# Protein content of cells dissociated from mouse spleen (total lysate) (rows 1–460 of 3681)

Mouse spleens were crushed with a syringe plunger to release single cells, which were lysed whole and analysed by label-free mass spectrometry. This served as the reference proteome for a formaldehyde-crosslinking method that enriches nucleic acid-binding proteins.

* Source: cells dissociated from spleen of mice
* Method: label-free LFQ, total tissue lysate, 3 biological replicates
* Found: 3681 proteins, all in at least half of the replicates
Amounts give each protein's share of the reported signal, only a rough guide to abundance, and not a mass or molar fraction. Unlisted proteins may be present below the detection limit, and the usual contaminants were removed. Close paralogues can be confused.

Rank	Gene	Description	Abundance (%)
1	Actg1	Actin, cytoplasmic 2	4.3
2	Myh9	Myosin-9	1.4
3	Lcp1	Plastin-2	1.4
4	Hspa8	Heat shock cognate 71 kDa protein	1.3
5	Hsp90ab1	Heat shock protein HSP 90-beta	1.1
6	Cfl1	Cofilin-1	0.95
7	Gapdh	Glyceraldehyde-3-phosphate dehydrogenase	0.93
8	Ppia	Peptidyl-prolyl cis-trans isomerase A	0.93
9	Msn	Moesin	0.88
10	Eno1	Alpha-enolase	0.74
11	Pkm	Pyruvate kinase PKM	0.67
12	Tkt	Transketolase	0.63
13	Pfn1	Profilin-1	0.62
14	Ywhaz	14-3-3 protein zeta/delta	0.61
15	Tubb4b	Tubulin beta-4B chain	0.59
16	Coro1a	Coronin-1A	0.59
17	Atp5f1b	ATP synthase F(1) complex catalytic subunit beta, mitochondrial	0.59
18	Anxa6	Annexin A6	0.58
19	Atp5f1a	ATP synthase F(1) complex subunit alpha, mitochondrial	0.56
20	Tuba1b	Tubulin alpha-1B chain	0.55
21	Mdh2	Malate dehydrogenase, mitochondrial	0.55
22	Eef1a1	Elongation factor 1-alpha 1	0.53
23	Eef2	Elongation factor 2	0.53
24	Mdh1	Malate dehydrogenase, cytoplasmic	0.51
25	Slc25a5	ADP/ATP translocase 2	0.5
26	Samhd1	Deoxynucleoside triphosphate triphosphohydrolase SAMHD1	0.49
27	Pdia3	Protein disulfide-isomerase A3	0.47
28	Hspa5	Endoplasmic reticulum chaperone BiP	0.45
29	Cap1	Adenylyl cyclase-associated protein 1	0.45
30	Tln1	Talin-1	0.44
31	Hnrnpa2b1	Heterogeneous nuclear ribonucleoproteins A2/B1	0.43
32	Calr	Calreticulin	0.41
33	Hnrnpa3	Heterogeneous nuclear ribonucleoprotein A3	0.4
34	Ldha	L-lactate dehydrogenase A chain	0.39
35	Hspd1	60 kDa heat shock protein, mitochondrial	0.37
36	Hsp90b1	Endoplasmin	0.37
37	Taldo1	Transaldolase	0.37
38	Hnrnpu	Heterogeneous nuclear ribonucleoprotein U	0.37
39	Iqgap1	Ras GTPase-activating-like protein IQGAP1	0.36
40	Ptprc	Receptor-type tyrosine-protein phosphatase C	0.33
41	Cotl1	Coactosin-like protein	0.33
42	Uba1	Ubiquitin-like modifier-activating enzyme 1	0.33
43	Pgk1	Phosphoglycerate kinase 1	0.32
44	Wdr1	WD repeat-containing protein 1	0.32
45	Prdx1	Peroxiredoxin-1	0.32
46	Hmgb1	High mobility group protein B1	0.31
47	Ywhae	14-3-3 protein epsilon	0.3
48	Hsp90aa1	Heat shock protein HSP 90-alpha	0.29
49	Hnrnpk	Heterogeneous nuclear ribonucleoprotein K	0.29
50	Lta4h	Leukotriene A-4 hydrolase	0.29
51	Akr1b1	Aldo-keto reductase family 1 member B1	0.29
52	Rps27a/Ubb/Ubc	Ubiquitin-ribosomal protein eS31 fusion protein	0.29
53	Arhgdib	Rho GDP-dissociation inhibitor 2	0.28
54	Nme2	Nucleoside diphosphate kinase B	0.28
55	Tmsb4x	Thymosin beta-4	0.27
56	Anp32a	Acidic leucine-rich nuclear phosphoprotein 32 family member A	0.27
57	Psme1	Proteasome activator complex subunit 1	0.27
58	Hnrnpd	Heterogeneous nuclear ribonucleoprotein D0	0.26
59	Arhgdia	Rho GDP-dissociation inhibitor 1	0.26
60	Psap	Prosaposin	0.26
61	Serpinb1a	Leukocyte elastase inhibitor A	0.26
62	Aldoa	Fructose-bisphosphate aldolase A	0.25
63	Sh3bgrl3	SH3 domain-binding glutamic acid-rich-like protein 3	0.25
64	Actn4	Alpha-actinin-4	0.25
65	Ptpn6	Tyrosine-protein phosphatase non-receptor type 6	0.24
66	Vcp	Transitional endoplasmic reticulum ATPase	0.24
67	Myl6	Myosin light polypeptide 6	0.24
68	Arpc1b	Actin-related protein 2/3 complex subunit 1B	0.24
69	Ran	GTP-binding nuclear protein Ran	0.23
70	Ahcy	Adenosylhomocysteinase	0.23
71	Aldh2	Aldehyde dehydrogenase, mitochondrial	0.23
72	Gdi2	Rab GDP dissociation inhibitor beta	0.23
73	Sod1	Superoxide dismutase [Cu-Zn]	0.23
74	Aco2	Aconitate hydratase, mitochondrial	0.22
75	Rps3	Small ribosomal subunit protein uS3	0.22
76	Hnrnpf	Heterogeneous nuclear ribonucleoprotein F	0.22
77	Calm3/Calm2/Calm1/…	Calmodulin-3	0.22
78	Flna	Filamin-A	0.22
79	Rps3a	Small ribosomal subunit protein eS1	0.21
80	Gimap4	GTPase IMAP family member 4	0.21
81	Actr3	Actin-related protein 3	0.21
82	Rpl4	Large ribosomal subunit protein uL4	0.21
83	Cltc	Clathrin heavy chain 1	0.21
84	Got2	Aspartate aminotransferase, mitochondrial	0.2
85	Gpi	Glucose-6-phosphate isomerase	0.2
86	Arpc2	Actin-related protein 2/3 complex subunit 2	0.2
87	Rack1	Small ribosomal subunit protein RACK1	0.2
88	Ncl	Nucleolin	0.2
89	P4hb	Protein disulfide-isomerase	0.2
90	Hspa4	Heat shock 70 kDa protein 4	0.19
91	Tpi1	Triosephosphate isomerase	0.19
92	Clic1	Chloride intracellular channel protein 1	0.18
93	Hmgb2	High mobility group protein B2	0.18
94	H2-Ab1	H-2 class II histocompatibility antigen, A beta chain	0.18
95	Stip1	Stress-induced-phosphoprotein 1	0.18
96	Tcp1	T-complex protein 1 subunit alpha	0.18
97	Pdia4	Protein disulfide-isomerase A4	0.17
98	Atic	Bifunctional purine biosynthesis protein ATIC	0.17
99	Eif4a1	Eukaryotic initiation factor 4A-I	0.17
100	Lgals1	Galectin-1	0.17
101	Phb2	Prohibitin-2	0.17
102	Cct3	T-complex protein 1 subunit gamma	0.17
103	Pgam1	Phosphoglycerate mutase 1	0.17
104	Ddx39b	Spliceosome RNA helicase Ddx39b	0.17
105	Tubb5	Tubulin beta-5 chain	0.17
106	Glud1	Glutamate dehydrogenase 1, mitochondrial	0.16
107	Vars1	Valine--tRNA ligase	0.16
108	Actr2	Actin-related protein 2	0.16
109	Hspe1	10 kDa heat shock protein, mitochondrial	0.16
110	Hspa9	Stress-70 protein, mitochondrial	0.16
111	H2-D1/H2-L	H-2 class I histocompatibility antigen, D-B alpha chain	0.16
112	Actn1	Alpha-actinin-1	0.16
113	Rpsa	Small ribosomal subunit protein uS2	0.16
114	Cct2	T-complex protein 1 subunit beta	0.16
115	Hnrnpl	Heterogeneous nuclear ribonucleoprotein L	0.16
116	Hnrnpm	Heterogeneous nuclear ribonucleoprotein M	0.16
117	Canx	Calnexin	0.16
118	Rps9	Small ribosomal subunit protein uS4	0.16
119	Park7	Parkinson disease protein 7 homolog	0.16
120	Rhoa	Transforming protein RhoA	0.16
121	Khsrp	Far upstream element-binding protein 2	0.15
122	Gstp1/Gstp2	Glutathione S-transferase P 1	0.15
123	Pebp1	Phosphatidylethanolamine-binding protein 1	0.15
124	Cct8	T-complex protein 1 subunit theta	0.15
125	Eif5a/Eif5a2	Eukaryotic translation initiation factor 5A-1	0.15
126	Trim28	Transcription intermediary factor 1-beta	0.15
127	Septin1	Septin-1	0.14
128	Rac1	Ras-related C3 botulinum toxin substrate 1	0.14
129	Tagln2	Transgelin-2	0.14
130	Capza1	F-actin-capping protein subunit alpha-1	0.14
131	Rps19	Small ribosomal subunit protein eS19	0.14
132	Ighm	Immunoglobulin heavy constant mu	0.14
133	Capza2	F-actin-capping protein subunit alpha-2	0.14
134	Cs	Citrate synthase, mitochondrial	0.14
135	Rps8	Small ribosomal subunit protein eS8	0.14
136	Hnrnpa1	Heterogeneous nuclear ribonucleoprotein A1	0.14
137	Tufm	Elongation factor Tu, mitochondrial	0.14
138	Ftl1	Ferritin light chain 1	0.13
139	Capzb	F-actin-capping protein subunit beta	0.13
140	Stat1	Signal transducer and activator of transcription 1	0.13
141	Psma7	Proteasome subunit alpha type-7	0.13
142	Hnrnpc	Heterogeneous nuclear ribonucleoproteins C1/C2	0.13
143	Prdx6	Peroxiredoxin-6	0.13
144	Hadhb	Trifunctional enzyme subunit beta, mitochondrial	0.13
145	Hadha	Trifunctional enzyme subunit alpha, mitochondrial	0.13
146	Rps4x	Small ribosomal subunit protein eS4	0.13
147	Cct4	T-complex protein 1 subunit delta	0.13
148	Pa2g4	Proliferation-associated protein 2G4	0.12
149	Cd74	H-2 class II histocompatibility antigen gamma chain	0.12
150	Uqcrc1	Cytochrome b-c1 complex subunit 1, mitochondrial	0.12
151	Set	Protein SET	0.12
152	Rpl13	Large ribosomal subunit protein eL13	0.12
153	S100a9	Protein S100-A9	0.12
154	Psma1	Proteasome subunit alpha type-1	0.12
155	Gpx1	Glutathione peroxidase 1	0.12
156	Rps11	Small ribosomal subunit protein uS17	0.12
157	Uqcrc2	Cytochrome b-c1 complex subunit 2, mitochondrial	0.12
158	Vdac1	Non-selective voltage-gated ion channel VDAC1	0.12
159	Pnp	Purine nucleoside phosphorylase	0.12
160	Ogdh	2-oxoglutarate dehydrogenase complex component E1	0.12
161	Rps2	Small ribosomal subunit protein uS5	0.12
162	Rac2	Ras-related C3 botulinum toxin substrate 2	0.12
163	Anxa5	Annexin A5	0.12
164	Esyt1	Extended synaptotagmin-1	0.11
165	Ganab	Neutral alpha-glucosidase AB	0.11
166	Rpn1	Dolichyl-diphosphooligosaccharide--protein glycosyltransferase subunit 1	0.11
167	Slc25a3	Solute carrier family 25 member 3	0.11
168	Vdac2	Non-selective voltage-gated ion channel VDAC2	0.11
169	Rpl7a	Large ribosomal subunit protein eL8	0.11
170	Cox4i1	Cytochrome c oxidase subunit 4 isoform 1, mitochondrial	0.11
171	Rpl5	Large ribosomal subunit protein uL18	0.11
172	Rpl12	Large ribosomal subunit protein uL11	0.11
173	Cyrib	CYFIP-related Rac1 interactor B	0.11
174	Dpysl2	Dihydropyrimidinase-related protein 2	0.11
175	Acsf2	Medium-chain acyl-CoA ligase ACSF2, mitochondrial	0.11
176	Prps1	Ribose-phosphate pyrophosphokinase 1	0.11
177	Arpc4	Actin-related protein 2/3 complex subunit 4	0.11
178	Hcls1	Hematopoietic lineage cell-specific protein	0.11
179	Pcbp1	Poly(rC)-binding protein 1	0.11
180	Atp5f1c	ATP synthase F(1) complex subunit gamma, mitochondrial	0.11
181	Rps12	Small ribosomal subunit protein eS12	0.11
182	Rpl7	Large ribosomal subunit protein uL30	0.11
183	Ezr	Ezrin	0.11
184	Rpl3	Large ribosomal subunit protein uL3	0.11
185	Cct6a	T-complex protein 1 subunit zeta	0.1
186	Rps16	Small ribosomal subunit protein uS9	0.1
187	Cct5	T-complex protein 1 subunit epsilon	0.1
188	Crip1	Cysteine-rich protein 1	0.1
189	Sdha	Succinate dehydrogenase [ubiquinone] flavoprotein subunit, mitochondrial	0.1
190	Ywhaq	14-3-3 protein theta	0.1
191	Rplp0	Large ribosomal subunit protein uL10	0.1
192	Dock2	Dedicator of cytokinesis protein 2	0.1
193	Phb1	Prohibitin 1	0.1
194	Pabpc1	Polyadenylate-binding protein 1	0.1
195	Eef1g	Elongation factor 1-gamma	0.1
196	Dars1	Aspartate--tRNA ligase, cytoplasmic	0.097
197	Arhgef1	Rho guanine nucleotide exchange factor 1	0.096
198	Mif	Macrophage migration inhibitory factor	0.095
199	Idh2	Isocitrate dehydrogenase [NADP], mitochondrial	0.095
200	Rpl6	Large ribosomal subunit protein eL6	0.095
201	Capg	Macrophage-capping protein	0.094
202	Etfa	Electron transfer flavoprotein subunit alpha, mitochondrial	0.093
203	Tpm3	Tropomyosin alpha-3 chain	0.093
204	Swap70	Switch-associated protein 70	0.093
205	Gsn	Gelsolin	0.092
206	Cct7	T-complex protein 1 subunit eta	0.092
207	Txn	Thioredoxin	0.091
208	Tpt1	Translationally-controlled tumor protein	0.091
209	Atp5pd	ATP synthase peripheral stalk subunit d, mitochondrial	0.091
210	Acaa2	3-ketoacyl-CoA thiolase, mitochondrial	0.091
211	Dync1h1	Cytoplasmic dynein 1 heavy chain 1	0.09
212	Psma6	Proteasome subunit alpha type-6	0.09
213	Fermt3	Fermitin family homolog 3	0.09
214	Psme2	Proteasome activator complex subunit 2	0.09
215	Uggt1	UDP-glucose:glycoprotein glucosyltransferase 1	0.09
216	Acat1	Acetyl-CoA acetyltransferase, mitochondrial	0.09
217	Anxa2	Annexin A2	0.09
218	Myl12b	Myosin regulatory light chain 12B	0.089
219	H2-K1	H-2 class I histocompatibility antigen, K-B alpha chain	0.088
220	Sri	Sorcin	0.088
221	Snx2	Sorting nexin-2	0.088
222	Serbp1	SERPINE1 mRNA-binding protein 1	0.087
223	Ppp2r1a	Serine/threonine-protein phosphatase 2A 65 kDa regulatory subunit A alpha isoform	0.087
224	Mtpn	Myotrophin	0.087
225	Ppp1ca	Serine/threonine-protein phosphatase PP1-alpha catalytic subunit	0.087
226	Dld	Dihydrolipoyl dehydrogenase, mitochondrial	0.087
227	Usp48	Ubiquitin carboxyl-terminal hydrolase 48	0.087
228	Cnn2	Calponin-2	0.086
229	Hnrnph1	Heterogeneous nuclear ribonucleoprotein H	0.086
230	Lsp1	Lymphocyte-specific protein 1	0.086
231	Rpl23	Large ribosomal subunit protein uL14	0.086
232	Syncrip	Heterogeneous nuclear ribonucleoprotein Q	0.085
233	Pcbp2	Poly(rC)-binding protein 2	0.085
234	Rps6	Small ribosomal subunit protein eS6	0.084
235	Ywhab	14-3-3 protein beta/alpha	0.084
236	Rpl17	Large ribosomal subunit protein uL22	0.084
237	Arhgap45	Rho GTPase-activating protein 45	0.084
238	Rpl30	Large ribosomal subunit protein eL30	0.084
239	Rps18	Small ribosomal subunit protein uS13	0.084
240	Fmnl1	Formin-like protein 1	0.084
241	Tmsb10	Thymosin beta-10	0.083
242	Pfas	Phosphoribosylformylglycinamidine synthase	0.083
243	Eif3a	Eukaryotic translation initiation factor 3 subunit A	0.083
244	Rab7a	Ras-related protein Rab-7a	0.083
245	Anxa7	Annexin A7	0.083
246	Hnrnpul2	Heterogeneous nuclear ribonucleoprotein U-like protein 2	0.082
247	Gnai2	Guanine nucleotide-binding protein G(i) subunit alpha-2	0.082
248	Rpl18	Large ribosomal subunit protein eL18	0.081
249	Cox5a	Cytochrome c oxidase subunit 5A, mitochondrial	0.081
250	Rhog	Rho-related GTP-binding protein RhoG	0.081
251	Cdc42	Cell division control protein 42 homolog	0.081
252	Snx5	Sorting nexin-5	0.08
253	Ptbp1	Polypyrimidine tract-binding protein 1	0.08
254	Rplp2	Large ribosomal subunit protein P2	0.08
255	Stk4	Serine/threonine-protein kinase 4	0.08
256	Rpl32	Large ribosomal subunit protein eL32	0.08
257	Csk	Tyrosine-protein kinase CSK	0.079
258	Ctsd	Cathepsin D	0.079
259	Atp2a3	Sarcoplasmic/endoplasmic reticulum calcium ATPase 3	0.079
260	Anp32b	Acidic leucine-rich nuclear phosphoprotein 32 family member B	0.079
261	Syk	Tyrosine-protein kinase SYK	0.079
262	Ddx5	Probable ATP-dependent RNA helicase DDX5	0.079
263	Bin2	Bridging integrator 2	0.078
264	Pgd	6-phosphogluconate dehydrogenase, decarboxylating	0.078
265	Rps15a	Small ribosomal subunit protein uS8	0.078
266	Rps13	Small ribosomal subunit protein uS15	0.078
267	Psmb3	Proteasome subunit beta type-3	0.078
268	Atp5po	ATP synthase peripheral stalk subunit OSCP, mitochondrial	0.077
269	Npm1	Nucleophosmin	0.077
270	Rap1b	Ras-related protein Rap-1b	0.077
271	Ptma	Prothymosin alpha	0.077
272	Eprs1	Bifunctional glutamate/proline--tRNA ligase	0.077
273	Mri1	Methylthioribose-1-phosphate isomerase	0.076
274	Psma3	Proteasome subunit alpha type-3	0.076
275	Cand1	Cullin-associated NEDD8-dissociated protein 1	0.075
276	Itgb2	Integrin beta-2	0.075
277	Prdx5	Peroxiredoxin-5, mitochondrial	0.075
278	Dcps	m7GpppX diphosphatase	0.075
279	Pdhb	Pyruvate dehydrogenase E1 component subunit beta, mitochondrial	0.074
280	Plcg2	1-phosphatidylinositol 4,5-bisphosphate phosphodiesterase gamma-2	0.074
281	Ctsb	Cathepsin B	0.074
282	Psmb8	Proteasome subunit beta type-8	0.073
283	Rpl8	Large ribosomal subunit protein uL2	0.073
284	Capn1	Calpain-1 catalytic subunit	0.072
285	Lrpprc	Leucine-rich PPR motif-containing protein, mitochondrial	0.072
286	Tpm2	Tropomyosin beta chain	0.072
287	Vdac3	Non-selective voltage-gated ion channel VDAC3	0.072
288	Impa1	Inositol monophosphatase 1	0.071
289	Psmb1	Proteasome subunit beta type-1	0.071
290	Adh5	Alcohol dehydrogenase class-3	0.07
291	Psmd3	26S proteasome non-ATPase regulatory subunit 3	0.069
292	Ass1	Argininosuccinate synthase	0.069
293	Rpl18a	Large ribosomal subunit protein eL20	0.069
294	Hk1	Hexokinase-1	0.069
295	Hnrnpab	Heterogeneous nuclear ribonucleoprotein A/B	0.069
296	Rpl10a	Large ribosomal subunit protein uL1	0.068
297	Tpm4	Tropomyosin alpha-4 chain	0.067
298	Etfb	Electron transfer flavoprotein subunit beta	0.066
299	Ube2l3	Ubiquitin-conjugating enzyme E2 L3	0.066
300	Fth1	Ferritin heavy chain	0.066
301	Acly	ATP-citrate synthase	0.066
302	Rps10	Small ribosomal subunit protein eS10	0.066
303	Psmd2	26S proteasome non-ATPase regulatory subunit 2	0.066
304	Eif3b	Eukaryotic translation initiation factor 3 subunit B	0.066
305	Ssb	Lupus La protein homolog	0.065
306	Ndufs1	NADH-ubiquinone oxidoreductase 75 kDa subunit, mitochondrial	0.065
307	Ube2n	Ubiquitin-conjugating enzyme E2 N	0.064
308	Prep	Prolyl endopeptidase	0.064
309	Fubp1	Far upstream element-binding protein 1	0.064
310	Psmd1	26S proteasome non-ATPase regulatory subunit 1	0.064
311	Nme1	Nucleoside diphosphate kinase A	0.064
312	Psmd13	26S proteasome non-ATPase regulatory subunit 13	0.064
313	Fkbp4	Peptidyl-prolyl cis-trans isomerase FKBP4	0.064
314	Dbnl	Drebrin-like protein	0.064
315	Adsl	Adenylosuccinate lyase	0.064
316	Acadl	Long-chain specific acyl-CoA dehydrogenase, mitochondrial	0.063
317	Vim	Vimentin	0.063
318	Prdx3	Thioredoxin-dependent peroxide reductase, mitochondrial	0.063
319	Sumo2	Small ubiquitin-related modifier 2	0.063
320	Pdcd6ip	Programmed cell death 6-interacting protein	0.063
321	Grb2	Growth factor receptor-bound protein 2	0.063
322	Immt	MICOS complex subunit Mic60	0.063
323	Prkar1a	cAMP-dependent protein kinase type I-alpha regulatory subunit	0.062
324	Aldh9a1	4-trimethylaminobutyraldehyde dehydrogenase	0.062
325	H2-Aa	H-2 class II histocompatibility antigen, A-U alpha chain	0.062
326	Hnrnpul1	Heterogeneous nuclear ribonucleoprotein U-like protein 1	0.062
327	Rpl14	Large ribosomal subunit protein eL14	0.062
328	Tardbp	TAR DNA-binding protein 43	0.062
329	Kpnb1	Importin subunit beta-1	0.062
330	Ltf	Lactotransferrin	0.062
331	Arpc3	Actin-related protein 2/3 complex subunit 3	0.062
332	Ms4a1	B-lymphocyte antigen CD20	0.061
333	Uba2	SUMO-activating enzyme subunit 2	0.061
334	Psma5	Proteasome subunit alpha type-5	0.061
335	Rps20	Small ribosomal subunit protein uS10	0.061
336	Sh3kbp1	SH3 domain-containing kinase-binding protein 1	0.061
337	Copa	Coatomer subunit alpha	0.061
338	Shmt2	Serine hydroxymethyltransferase, mitochondrial	0.06
339	Psmd11	26S proteasome non-ATPase regulatory subunit 11	0.06
340	Ywhah	14-3-3 protein eta	0.06
341	Prdx2	Peroxiredoxin-2	0.06
342	Xpo1	Exportin-1	0.06
343	Rpl15	Large ribosomal subunit protein eL15	0.06
344	Rpl9	Large ribosomal subunit protein uL6	0.059
345	Naca	Nascent polypeptide-associated complex subunit alpha	0.059
346	Dhx15	ATP-dependent RNA helicase DHX15	0.059
347	Pgm2	Phosphopentomutase	0.059
348	Hyou1	Hypoxia up-regulated protein 1	0.059
349	Slc25a4	ADP/ATP translocase 1	0.059
350	Gpd1l	Glycerol-3-phosphate dehydrogenase 1-like protein	0.059
351	Rpl23a	Large ribosomal subunit protein uL23	0.058
352	Prkcb	Protein kinase C beta type	0.058
353	Erp29	Endoplasmic reticulum resident protein 29	0.057
354	Pdcd4	Programmed cell death protein 4	0.057
355	Cbr1	Carbonyl reductase [NADPH] 1	0.056
356	Hint1	Adenosine 5'-monophosphoramidase HINT1	0.056
357	Snd1	Staphylococcal nuclease domain-containing protein 1	0.056
358	Dpp3	Dipeptidyl peptidase 3	0.056
359	Rpl24	Large ribosomal subunit protein eL24	0.056
360	Esd	S-formylglutathione hydrolase	0.056
361	Cndp2	Cytosolic non-specific dipeptidase	0.056
362	Bin1	Myc box-dependent-interacting protein 1	0.056
363	Rpl11	Large ribosomal subunit protein uL5	0.056
364	Cse1l	Exportin-2	0.056
365	Nans	N-acetylneuraminate-9-phosphate synthase	0.056
366	Ppp2ca	Serine/threonine-protein phosphatase 2A catalytic subunit alpha isoform	0.055
367	Hnrnpa0	Heterogeneous nuclear ribonucleoprotein A0	0.055
368	Alb	Albumin	0.055
369	Nsfl1c	NSFL1 cofactor p47	0.055
370	G6pdx	Glucose-6-phosphate 1-dehydrogenase X	0.055
371	Mthfd1	C-1-tetrahydrofolate synthase, cytoplasmic	0.054
372	Eef1d	Elongation factor 1-delta	0.054
373	Me2	NAD-dependent malic enzyme, mitochondrial	0.054
374	Rpn2	Dolichyl-diphosphooligosaccharide--protein glycosyltransferase subunit 2	0.054
375	Slc25a12	Electrogenic aspartate/glutamate antiporter SLC25A12, mitochondrial	0.054
376	Atp1a1	Sodium/potassium-transporting ATPase subunit alpha-1	0.054
377	Pdha1	Pyruvate dehydrogenase E1 component subunit alpha, somatic form, mitochondrial	0.054
378	Cox5b	Cytochrome c oxidase subunit 5B, mitochondrial	0.054
379	Hprt1	Hypoxanthine-guanine phosphoribosyltransferase	0.054
380	Gnb1	Guanine nucleotide-binding protein G(I)/G(S)/G(T) subunit beta-1	0.054
381	Rpl10/Rpl10l	Large ribosomal subunit protein uL16	0.054
382	Gatd3	Glutamine amidotransferase-like class 1 domain-containing protein 3, mitochondrial	0.054
383	Ranbp1	Ran-specific GTPase-activating protein	0.054
384	Inpp5d	Phosphatidylinositol 3,4,5-trisphosphate 5-phosphatase 1	0.054
385	Rpl27	Large ribosomal subunit protein eL27	0.054
386	Fasn	Fatty acid synthase	0.053
387	Rab11b/Rab11a	Ras-related protein Rab-11B	0.053
388	Cyc1	Cytochrome c1, heme protein, mitochondrial	0.053
389	Mtco2	Cytochrome c oxidase subunit 2	0.053
390	Nsf	Vesicle-fusing ATPase	0.053
391	Sae1	SUMO-activating enzyme subunit 1	0.053
392	Rps5	Small ribosomal subunit protein uS7	0.053
393	St13	Hsc70-interacting protein	0.052
394	Arhgap1	Rho GTPase-activating protein 1	0.052
395	Psma4	Proteasome subunit alpha type-4	0.052
396	Elavl1	ELAV-like protein 1	0.052
397	Wdfy4	WD repeat- and FYVE domain-containing protein 4	0.052
398	Tap2	Antigen peptide transporter 2	0.051
399	Rpl13a	Large ribosomal subunit protein uL13	0.051
400	Twf2	Twinfilin-2	0.051
401	Idh3a	Isocitrate dehydrogenase [NAD] subunit alpha, mitochondrial	0.051
402	Copb1	Coatomer subunit beta	0.051
403	Pak2	Serine/threonine-protein kinase PAK 2	0.051
404	Ak2	Adenylate kinase 2, mitochondrial	0.051
405	Rnh1	Ribonuclease inhibitor	0.051
406	Rps21	Small ribosomal subunit protein eS21	0.05
407	Prmt1	Protein arginine N-methyltransferase 1	0.05
408	Ube2i	SUMO-conjugating enzyme UBC9	0.05
409	Cmpk1	UMP-CMP kinase	0.05
410	Rpl21	Large ribosomal subunit protein eL21	0.05
411	Hdgf	Hepatoma-derived growth factor	0.05
412	Ngp	Neutrophilic granule protein	0.05
413	Ostf1	Osteoclast-stimulating factor 1	0.049
414	Prkcsh	Glucosidase 2 subunit beta	0.049
415	Rpl27a	Large ribosomal subunit protein uL15	0.049
416	Hsph1	Heat shock protein 105 kDa	0.049
417	Pitpna	Phosphatidylinositol transfer protein alpha isoform	0.049
418	Spcs2	Signal peptidase complex subunit 2	0.049
419	C1qbp	Complement component 1 Q subcomponent-binding protein, mitochondrial	0.048
420	Celf2	CUGBP Elav-like family member 2	0.048
421	Rps7	Small ribosomal subunit protein eS7	0.048
422	Pygb	Glycogen phosphorylase, brain form	0.048
423	Phgdh	D-3-phosphoglycerate dehydrogenase	0.048
424	Pgls	6-phosphogluconolactonase	0.048
425	Nap1l4	Nucleosome assembly protein 1-like 4	0.048
426	Usp7	Ubiquitin carboxyl-terminal hydrolase 7	0.048
427	Rps28	Small ribosomal subunit protein eS28	0.048
428	Eif4a3	Eukaryotic initiation factor 4A-III	0.048
429	Suclg1	Succinate--CoA ligase [ADP/GDP-forming] subunit alpha, mitochondrial	0.047
430	Glod4	Glyoxalase domain-containing protein 4	0.047
431	Sars1	Serine--tRNA ligase, cytoplasmic	0.047
432	Tapbp	Tapasin	0.047
433	Qars1	Glutamine--tRNA ligase	0.047
434	Blvrb	Flavin reductase (NADPH)	0.047
435	Cat	Catalase	0.047
436	Tpm1	Tropomyosin alpha-1 chain	0.047
437	Rps17	Small ribosomal subunit protein eS17	0.046
438	Anxa11	Annexin A11	0.046
439	Ptbp3	Polypyrimidine tract-binding protein 3	0.046
440	Actbl2	Beta-actin-like protein 2	0.046
441	Sart3	Spliceosome associated factor 3, U4/U6 recycling protein	0.046
442	Rrbp1	Ribosome-binding protein 1	0.046
443	Rps25	Small ribosomal subunit protein eS25	0.046
444	Acadvl	Very long-chain specific acyl-CoA dehydrogenase, mitochondrial	0.046
445	Ipo5	Importin-5	0.046
446	Ppm1g	Protein phosphatase 1G	0.045
447	Ddt	D-dopachrome decarboxylase	0.045
448	Sub1	Activated RNA polymerase II transcriptional coactivator p15	0.045
449	Dhx9	ATP-dependent RNA helicase A	0.045
450	Ephx1	Epoxide hydrolase 1	0.045
451	Dnajc9	DnaJ homolog subfamily C member 9	0.044
452	Mthfd1l	Monofunctional C1-tetrahydrofolate synthase, mitochondrial	0.044
453	Arpc5	Actin-related protein 2/3 complex subunit 5	0.044
454	Cnp	2',3'-cyclic-nucleotide 3'-phosphodiesterase	0.044
455	Sh3bgrl	Adapter Sh3bgrl	0.044
456	Idh1	Isocitrate dehydrogenase [NADP] cytoplasmic	0.044
457	Eif3c	Eukaryotic translation initiation factor 3 subunit C	0.044
458	Rpl38	Large ribosomal subunit protein eL38	0.044
459	Atp5f1d	ATP synthase F(1) complex subunit delta, mitochondrial	0.044
460	Ptges3	Prostaglandin E synthase 3	0.044

Cytoskeletal and leukocyte proteins such as plastin-2, coronin-1A, CD45 (Ptprc) and SAMHD1 rank high, fitting a lymphocyte-rich cell suspension.